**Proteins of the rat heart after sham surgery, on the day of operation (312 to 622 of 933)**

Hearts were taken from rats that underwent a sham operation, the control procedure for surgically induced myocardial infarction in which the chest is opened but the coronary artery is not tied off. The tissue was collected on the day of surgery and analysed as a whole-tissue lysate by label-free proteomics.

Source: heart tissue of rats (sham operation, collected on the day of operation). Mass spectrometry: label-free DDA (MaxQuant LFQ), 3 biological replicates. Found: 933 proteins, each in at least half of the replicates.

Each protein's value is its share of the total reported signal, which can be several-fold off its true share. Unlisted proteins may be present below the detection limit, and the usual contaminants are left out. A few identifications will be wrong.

312. Laminin subunit beta-2 (Lamb2)	220 ppm
313. Lumican (Lum)	220 ppm
314. Fibrillin-1 (Fbn1)	220 ppm
315. Tropomodulin-1 (Tmod1)	220 ppm
316. Tropomyosin beta chain (Tpm2)	220 ppm
317. Profilin-1 (Pfn1)	210 ppm
318. NADH dehydrogenase [ubiquinone] 1 subunit C2 (Ndufc2)	210 ppm
319. UTP--glucose-1-phosphate uridylyltransferase (Ugp2)	210 ppm
320. Delta-1-pyrroline-5-carboxylate dehydrogenase, mitochondrial (Aldh4a1)	210 ppm
321. EH domain-containing protein 2 (Ehd2)	210 ppm
322. Talin 1 (Tln1)	210 ppm
323. Four and a half LIM domains protein 1 (Fhl1)	210 ppm
324. Sodium/potassium-transporting ATPase subunit beta-1 (Atp1b1)	210 ppm
325. Ubiquitin-like modifier-activating enzyme 1 (Uba1)	210 ppm
326. Bag3	210 ppm
327. 14-3-3 protein eta (Ywhah)	210 ppm
328. Caveolin-1 (Cav1)	210 ppm
329. Catenin alpha-1 (Ctnna1)	210 ppm
330. CDGSH iron-sulfur domain-containing protein 1 (Cisd1)	210 ppm
331. Annexin (Anxa11)	210 ppm
332. 3-mercaptopyruvate sulfurtransferase (Mpst)	200 ppm
333. Cytochrome c oxidase subunit 1 (Mt-co1)	200 ppm
334. Protein phosphatase 2 scaffold subunit A alpha (Ppp2r1a)	200 ppm
335. Elongation factor 1-gamma (Eef1g)	200 ppm
336. [histone H3]-lysine(4) N-trimethyltransferase (Smyd1)	190 ppm
337. Dihydrolipoamide acetyltransferase component of pyruvate dehydrogenase complex (Dbt)	190 ppm
338. Apolipoprotein A-I (Apoa1)	190 ppm
339. F-actin-capping protein subunit alpha-2 (Capza2)	190 ppm
340. Mitochondrial proton/calcium exchanger protein (Letm1)	190 ppm
341. Catalase (Cat)	180 ppm
342. Proteasome activator complex subunit 1 (Psme1)	180 ppm
343. ATP synthase F(1) complex subunit epsilon, mitochondrial (Atp5f1e)	180 ppm
344. Adenylate kinase 2, mitochondrial (Ak2)	180 ppm
345. Alpha-aminoadipic semialdehyde dehydrogenase (Aldh7a1)	180 ppm
346. Heat shock protein HSP 90-alpha (Hsp90aa1)	180 ppm
347. 14-3-3 protein gamma (Ywhag)	180 ppm
348. Sorbin and SH3 domain containing 1 (Sorbs1)	170 ppm
349. Rab GDP dissociation inhibitor beta (Gdi2)	170 ppm
350. 4-trimethylaminobutyraldehyde dehydrogenase (Aldh9a1)	170 ppm
351. cAMP-dependent protein kinase type I-alpha regulatory subunit (Prkar1a)	170 ppm
352. Decorin (Dcn)	170 ppm
353. Galectin-1 (Lgals1)	170 ppm
354. Sarcoglycan, alpha (Sgca)	160 ppm
355. Carbonyl reductase [NADPH] 1 (Cbr1)	160 ppm
356. [Pyruvate dehydrogenase (acetyl-transferring)] kinase isozyme 1, mitochondrial (Pdk1)	160 ppm
357. NADH-cytochrome b5 reductase 3 (Cyb5r3)	160 ppm
358. Eukaryotic initiation factor 4A-II (Eif4a2)	150 ppm
359. Tubulin alpha-4A chain (Tuba4a)	150 ppm
360. Thiosulfate sulfurtransferase (Tst)	150 ppm
361. NADH-ubiquinone oxidoreductase chain 4 (Mt-nd4)	150 ppm
362. Complement component 1 Q subcomponent-binding protein, mitochondrial (C1qbp)	150 ppm
363. WD repeat-containing protein 1 (Wdr1)	150 ppm
364. Transgelin-2 (Tagln2)	150 ppm
365. 2-oxoisovalerate dehydrogenase subunit alpha, mitochondrial (Bckdha)	150 ppm
366. Mitochondrial import inner membrane translocase subunit Tim13 (Timm13)	150 ppm
367. Omega-amidase NIT2 (Nit2)	140 ppm
368. Cofilin 2 (Cfl2)	140 ppm
369. Rho GDP-dissociation inhibitor 1 (Arhgdia)	140 ppm
370. NADH dehydrogenase [ubiquinone] 1 alpha subcomplex subunit 11 (Ndufa11)	140 ppm
371. Histone H1.0 (H1-0)	140 ppm
372. Transthyretin (Ttr)	140 ppm
373. Large ribosomal subunit protein uL4 (Rpl4)	140 ppm
374. Tubulin beta-5 chain (Tubb5)	140 ppm
375. Dihydropyrimidinase-related protein 2 (Dpysl2)	140 ppm
376. Cytoplasmic dynein 1 heavy chain 1 (Dync1h1)	140 ppm
377. [Pyruvate dehydrogenase (acetyl-transferring)] kinase isozyme 2, mitochondrial (Pdk2)	140 ppm
378. Ceruloplasmin (Cp)	140 ppm
379. 3-hydroxyisobutyryl-CoA hydrolase, mitochondrial (Hibch)	140 ppm
380. Mitochondrial pyruvate carrier 1 (Mpc1)	140 ppm
381. Carbonic anhydrase 2 (Ca2)	140 ppm
382. Collagen alpha-1(XV) chain (Col15a1)	140 ppm
383. Ig kappa chain C region, B allele (P01835)	140 ppm
384. Bifunctional purine biosynthesis protein ATIC (Atic)	130 ppm
385. MICOS complex subunit (Apool)	130 ppm
386. Protein disulfide-isomerase (P4hb)	130 ppm
387. Myosin light polypeptide 6 (Myl6)	130 ppm
388. Serpin H1 (Serpinh1)	130 ppm
389. Heterogeneous nuclear ribonucleoprotein K (Hnrnpk)	130 ppm
390. Peptidyl-prolyl cis-trans isomerase FKBP1A (Fkbp1a)	130 ppm
391. Protein FAM162A (Fam162a)	130 ppm
392. Carboxylesterase 1C (Ces1c)	130 ppm
393. Annexin A3 (Anxa3)	130 ppm
394. Thioredoxin reductase 2, mitochondrial (Txnrd2)	130 ppm
395. NADH-ubiquinone oxidoreductase chain 1 (Mt-nd1)	130 ppm
396. Adenine phosphoribosyltransferase (Aprt)	130 ppm
397. Mrps36	130 ppm
398. Prostaglandin reductase 2 (Ptgr2)	130 ppm
399. Small ribosomal subunit protein uS2 (Rpsa)	130 ppm
400. Lactoylglutathione lyase (Glo1)	130 ppm
401. Malic enzyme (Me3)	130 ppm
402. Serine (or cysteine) proteinase inhibitor, clade A, member 3C (Serpina3c)	130 ppm
403. Protein-L-isoaspartate(D-aspartate) O-methyltransferase (Pcmt1)	120 ppm
404. Large ribosomal subunit protein eL13 (Rpl13)	120 ppm
405. Adenosine 5'-monophosphoramidase HINT1 (Hint1)	120 ppm
406. D-dopachrome decarboxylase (Ddt)	120 ppm
407. Histidine rich calcium binding protein (Hrc)	120 ppm
408. Synaptopodin-2 (Synpo2)	120 ppm
409. inorganic diphosphatase (Ppa2)	120 ppm
410. MICOS complex subunit (Apoo)	120 ppm
411. Ras-related protein Rab-1A (Rab1A)	120 ppm
412. Ubiquinone biosynthesis monooxygenase COQ6, mitochondrial (Coq6)	120 ppm
413. Protein S100-A8 (S100a8)	120 ppm
414. Murinoglobulin 1 (Mug1)	120 ppm
415. Caveolae-associated protein 2 (Cavin2)	120 ppm
416. Calnexin (Canx)	120 ppm
417. Small ribosomal subunit protein uS3 (Rps3)	120 ppm
418. Isocitrate dehydrogenase [NADP] cytoplasmic (Idh1)	110 ppm
419. Regulator of microtubule dynamics protein 1 (Rmdn1)	110 ppm
420. AFG3 like matrix AAA peptidase subunit 2 (Afg3l2)	110 ppm
421. Endoplasmin (Hsp90b1)	110 ppm
422. NADH dehydrogenase [ubiquinone] flavoprotein 3, mitochondrial (Ndufv3)	110 ppm
423. Heat shock protein 75 kDa, mitochondrial (Trap1)	110 ppm
424. Methylglutaconyl-CoA hydratase, mitochondrial (Auh)	110 ppm
425. Cysteine-rich protein 2 (Crip2)	110 ppm
426. T-complex protein 1 subunit theta (Cct8)	110 ppm
427. Glycogen [starch] synthase, muscle (Gys1)	110 ppm
428. Annexin A1 (Anxa1)	110 ppm
429. Small ribosomal subunit protein eS4 (Rps4x)	110 ppm
430. Perilipin 4 (Plin4)	100 ppm
431. Large ribosomal subunit protein eL6 (Rpl6)	100 ppm
432. T-complex protein 1 subunit gamma (Cct3)	100 ppm
433. Apolipoprotein E (Apoe)	100 ppm
434. Small ribosomal subunit protein uS5 (Rps2)	100 ppm
435. Small ribosomal subunit protein uS15 (Rps13)	100 ppm
436. Large ribosomal subunit protein eL18 (Rpl18)	100 ppm
437. Ras-related protein Rab-11B (Rab11b/Rab11a)	100 ppm
438. Large ribosomal subunit protein P2 (Rplp2)	100 ppm
439. Inositol monophosphatase 2 (Impa2)	100 ppm
440. Ig gamma-2B chain C region (Igh-1a)	100 ppm
441. cAMP-dependent protein kinase catalytic subunit alpha (Prkaca)	100 ppm
442. Calreticulin (Calr)	100 ppm
443. Small ribosomal subunit protein uS13 (Rps18)	100 ppm
444. Talin 2 (Tln2)	100 ppm
445. Signal transducer and activator of transcription (Stat1)	99 ppm
446. Serine protease inhibitor A3N (Serpina3n)	99 ppm
447. Cadherin-2 (Cdh2)	99 ppm
448. Heat shock protein beta-7 (Hspb7)	98 ppm
449. Prostaglandin E synthase 2 (Ptges2)	98 ppm
450. Methylmalonyl-CoA mutase, mitochondrial (Mmut)	98 ppm
451. Actin-binding LIM protein 1 (Ablim1)	97 ppm
452. Receptor expression-enhancing protein 5 (Reep5)	97 ppm
453. Tropomyosin alpha-4 chain (Tpm4)	96 ppm
454. Succinate-semialdehyde dehydrogenase, mitochondrial (Aldh5a1)	96 ppm
455. Small ribosomal subunit protein RACK1 (Rack1)	96 ppm
456. T-complex protein 1 subunit delta (Cct4)	96 ppm
457. GrpE protein homolog 1, mitochondrial (Grpel1)	96 ppm
458. Blvrb	95 ppm
459. Glycerol-3-phosphate dehydrogenase [NAD(+)], cytoplasmic (Gpd1)	95 ppm
460. Inter-alpha-trypsin inhibitor heavy chain 4 (Itih4)	95 ppm
461. Aldo-keto reductase family 1 member C15 (Akr1c15)	95 ppm
462. Heat shock 70 kDa protein 4 (Hspa4)	94 ppm
463. Aminopeptidase (Npepps)	94 ppm
464. Caveolae-associated protein 4 (Cavin4)	93 ppm
465. Isoleucine--tRNA ligase, mitochondrial (Iars2)	93 ppm
466. Aspartyl aminopeptidase (Dnpep)	93 ppm
467. Vesicle-associated membrane protein-associated protein A (Vapa)	91 ppm
468. ADP-ribosylation factor 1 (Arf1/Arf3/Arf2)	89 ppm
469. Chloride intracellular channel protein 4 (Clic4)	88 ppm
470. Growth hormone-inducible transmembrane protein (Ghitm)	88 ppm
471. Flna	88 ppm
472. Lamin-B1 (Lmnb1)	87 ppm
473. Elongation factor 1-delta (Eef1d)	86 ppm
474. Glutathione S-transferase P (Gstp1)	85 ppm
475. Rtn4ip1	84 ppm
476. Myosin light chain kinase 3 (Mylk3)	84 ppm
477. Sorbin and SH3 domain-containing protein 2 (Sorbs2)	84 ppm
478. Acyl-CoA synthetase family member 3 (Acsf3)	84 ppm
479. Small ribosomal subunit protein uS9 (Rps16)	84 ppm
480. Large ribosomal subunit protein uL1 (Rpl10a)	83 ppm
481. Serine/threonine-protein phosphatase PP1-beta catalytic subunit (Ppp1cb)	82 ppm
482. Small ribosomal subunit protein eS6 (Rps6)	82 ppm
483. Microsomal glutathione S-transferase 3 (Mgst3)	82 ppm
484. Small ribosomal subunit protein eS8 (Rps8)	81 ppm
485. Protein FAM210A (Fam210a)	81 ppm
486. T-complex protein 1 subunit beta (Cct2)	81 ppm
487. 2-methoxy-6-polyprenyl-1,4-benzoquinol methylase, mitochondrial (Coq5)	81 ppm
488. Cytosol aminopeptidase (Lap3)	80 ppm
489. Ferritin light chain 1 (Ftl1/Ripor2)	80 ppm
490. Succinate dehydrogenase [ubiquinone] cytochrome b small subunit, mitochondrial (Sdhd)	80 ppm
491. Cytoplasmic aconitate hydratase (Aco1)	80 ppm
492. Rab GDP dissociation inhibitor alpha (Gdi1)	80 ppm
493. Grtp1	79 ppm
494. Small ribosomal subunit protein eS25 (Rps25)	79 ppm
495. Mitochondrial import inner membrane translocase subunit TIM44 (Timm44)	79 ppm
496. Haptoglobin (Hp)	79 ppm
497. Plasminogen (Plg)	79 ppm
498. Protein S100-A9 (S100a9)	79 ppm
499. Translationally-controlled tumor protein (Tpt1)	79 ppm
500. T-complex protein 1 subunit alpha (Tcp1)	78 ppm
501. Protein disulfide-isomerase A6 (Pdia6)	78 ppm
502. Lon protease homolog, mitochondrial (Lonp1)	78 ppm
503. Prostaglandin reductase 1 (Ptgr1)	77 ppm
504. Peroxisomal multifunctional enzyme type 2 (Hsd17b4)	77 ppm
505. Metaxin 2 (Mtx2)	77 ppm
506. EH-domain containing 4 (Ehd4)	77 ppm
507. Dysferlin (Dysf)	77 ppm
508. Low molecular weight phosphotyrosine protein phosphatase (Acp1)	77 ppm
509. Large ribosomal subunit protein eL8 (Rpl7a)	77 ppm
510. Small ribosomal subunit protein uS11 (Rps14)	77 ppm
511. Ubiquinone biosynthesis O-methyltransferase, mitochondrial (Coq3)	77 ppm
512. Macrophage migration inhibitory factor (Mif)	76 ppm
513. Glycogenin-1 (Gyg1)	75 ppm
514. [Pyruvate dehydrogenase (acetyl-transferring)] kinase isozyme 4, mitochondrial (Pdk4)	75 ppm
515. Histone H1.5 (H1-5)	74 ppm
516. Adenylate kinase 4, mitochondrial (Ak4)	74 ppm
517. Small ribosomal subunit protein uS4 (Rps9)	74 ppm
518. Holocytochrome c-type synthase (Hccs)	73 ppm
519. Large ribosomal subunit protein uL30 (Rpl7)	73 ppm
520. Cytochrome c oxidase subunit 7A2-like, mitochondrial (Cox7a2l)	73 ppm
521. Sarcolemmal membrane-associated protein (Slmap)	73 ppm
522. Large ribosomal subunit protein uL10 (Rplp0)	73 ppm
523. Proteasome subunit alpha type-7 (Psma7)	72 ppm
524. Small ribosomal subunit protein uS10 (Rps20)	72 ppm
525. Junctophilin-2 (Jph2)	71 ppm
526. Small ribosomal subunit protein eS1 (Rps3a)	70 ppm
527. Glutathione S-transferase kappa 1 (Gstk1)	70 ppm
528. 30 kDa adipocyte complement-related protein (Adipoq)	70 ppm
529. Mitochondrial import inner membrane translocase subunit TIM50 (Timm50)	70 ppm
530. NAD(P)(+)--arginine ADP-ribosyltransferase (Art3)	70 ppm
531. Peptidyl-prolyl cis-trans isomerase B (Ppib)	69 ppm
532. Cathepsin D (Ctsd)	68 ppm
533. Small ribosomal subunit protein eS19 (Rps19)	68 ppm
534. Small ribosomal subunit protein eS10 (Rps10)	68 ppm
535. Carboxymethylenebutenolidase homolog (Cmbl)	68 ppm
536. GTP-binding nuclear protein Ran (Ran/Rasl2-9)	67 ppm
537. Laminin subunit alpha-4 (Lama4)	67 ppm
538. Adenylosuccinate lyase (Adsl)	66 ppm
539. F-actin-capping protein subunit beta (Capzb)	66 ppm
540. Kynurenine--oxoglutarate transaminase 3 (Kyat3)	66 ppm
541. Peptidyl-prolyl cis-trans isomerase (Fkbp3)	66 ppm
542. Vacuolar protein sorting-associated protein 35 (Vps35)	66 ppm
543. Large ribosomal subunit protein eL15 (Rpl15)	66 ppm
544. Integrin beta-1 (Itgb1)	66 ppm
545. Monocarboxylate transporter 1 (Slc16a1)	65 ppm
546. Tmem65	65 ppm
547. Guanine nucleotide-binding protein G(I)/G(S)/G(T) subunit beta-2 (Gnb2/Gnb4)	64 ppm
548. Aquaporin-1 (Aqp1)	64 ppm
549. von Willebrand factor A domain-containing protein 8 (Vwa8)	64 ppm
550. Gelsolin (Gsn)	64 ppm
551. Serine/threonine-protein phosphatase 2A catalytic subunit alpha isoform (Ppp2ca/Ppp2cb)	64 ppm
552. Band 3 anion transport protein (Slc4a1)	63 ppm
553. Oxaloacetate tautomerase Fahd2a, mitochondrial (Fahd2a)	63 ppm
554. Mitochondrial import receptor subunit TOM40 homolog (Tomm40)	63 ppm
555. Guanine nucleotide-binding protein G(i) subunit alpha-2 (Gnai2)	62 ppm
556. Malonyl-CoA decarboxylase, mitochondrial (Mlycd)	62 ppm
557. Dihydropteridine reductase (Qdpr)	62 ppm
558. Dystroglycan 1 (Dag1)	62 ppm
559. Ubiquitin-conjugating enzyme E2 N (Ube2n)	61 ppm
560. Coatomer subunit alpha (Copa)	60 ppm
561. GTP:AMP phosphotransferase AK3, mitochondrial (Ak3)	60 ppm
562. Guanylate binding protein 1 (Gbp1)	60 ppm
563. Tensin 1 (Tns1)	60 ppm
564. Endog	59 ppm
565. Ras-related protein Rap-1b (Rap1b)	59 ppm
566. Kinesin-1 heavy chain (Kif5b)	59 ppm
567. Alpha-actinin-1 (Actn1)	58 ppm
568. Annexin A4 (Anxa4)	58 ppm
569. Dynamin-1-like protein (Dnm1l)	58 ppm
570. Class I histocompatibility antigen, Non-RT1.A alpha-1 chain (RT1-Aw2)	58 ppm
571. Nascent polypeptide associated complex subunit alpha (Naca)	58 ppm
572. Basal cell adhesion molecule (Bcam)	58 ppm
573. Scaffold protein ILK (Ilk)	57 ppm
574. Gap junction alpha-1 protein (Gja1)	57 ppm
575. Mitochondrial import inner membrane translocase subunit Tim8 A (Timm8a)	57 ppm
576. Elongation factor 1-alpha 1 (Eef1a1)	57 ppm
577. T-complex protein 1 subunit eta (Cct7)	57 ppm
578. Sarcoglycan, delta (Sgcd)	57 ppm
579. Importin subunit beta-1 (Kpnb1)	56 ppm
580. Mimecan (Ogn)	56 ppm
581. Elongation factor G, mitochondrial (Gfm1)	56 ppm
582. Large ribosomal subunit protein eL27 (Rpl27)	56 ppm
583. Sodium/potassium-transporting ATPase subunit alpha-2 (Atp1a2/Atp1a3)	56 ppm
584. Acyl-CoA dehydrogenase family, member 8 (Acad8)	56 ppm
585. Large ribosomal subunit protein uL23 (Rpl23a)	55 ppm
586. Gamma-sarcoglycan (Sgcg)	55 ppm
587. Myosin regulatory light polypeptide 9 (Myl9)	55 ppm
588. Ubiquitin conjugating enzyme E2 V1 (Ube2v1)	55 ppm
589. Catenin beta-1 (Ctnnb1)	55 ppm
590. Destrin (Dstn)	55 ppm
591. Small ribosomal subunit protein eS26 (Rps26)	54 ppm
592. Pantetheinase (Vnn1)	54 ppm
593. Proteasome subunit alpha type-1 (Psma1)	54 ppm
594. Citramalyl-CoA lyase, mitochondrial (Clybl)	54 ppm
595. Spectrin beta chain (Sptb)	53 ppm
596. Antithrombin-III (Serpinc1)	53 ppm
597. FUN14 domain-containing protein 2 (Fundc2)	53 ppm
598. Cadherin-13 (Cdh13)	53 ppm
599. Proteasome subunit beta type-1 (Psmb1)	53 ppm
600. NADPH-dependent 3-demethoxyubiquinone 3-hydroxylase, mitochondrial (Coq7)	53 ppm
601. small monomeric GTPase (Rab5b)	52 ppm
602. Galectin-5 (Lgals5)	52 ppm
603. Hydroxymethylglutaryl-CoA lyase, mitochondrial (Hmgcl)	52 ppm
604. Complement C4 (C4)	52 ppm
605. Large ribosomal subunit protein uL18 (Rpl5)	52 ppm
606. Proteasome activator complex subunit 2 (Psme2)	52 ppm
607. Vitamin D-binding protein (Gc)	51 ppm
608. Mitochondrial import inner membrane translocase subunit Tim21 (Timm21)	51 ppm
609. Pyridine nucleotide-disulfide oxidoreductase domain-containing protein 2 (Pyroxd2)	51 ppm
610. ATP synthase F(0) complex subunit a (Mt-atp6)	51 ppm
611. Small ribosomal subunit protein eS12 (Rps12)	51 ppm
612. Mitochondrial fission 1 protein (Fis1)	51 ppm
613. DnaJ heat shock protein family (Hsp40) member A3 (Dnaja3)	51 ppm
614. Glutathione S-transferase Mu 7 (Gstm7)	50 ppm
615. D-glutamate cyclase, mitochondrial (Dglucy)	50 ppm
616. Guanine deaminase (Gda)	50 ppm
617. Transgelin (Tagln)	50 ppm
618. FERM domain containing kindlin 2 (Fermt2)	50 ppm
619. Small ribosomal subunit protein uS17 (Rps11)	50 ppm
620. Large ribosomal subunit protein uL22 (Rpl17)	49 ppm
621. Laminin subunit alpha-5 (Lama5)	49 ppm
622. Enoyl CoA hydratase domain containing 2 (Echdc2)	49 ppm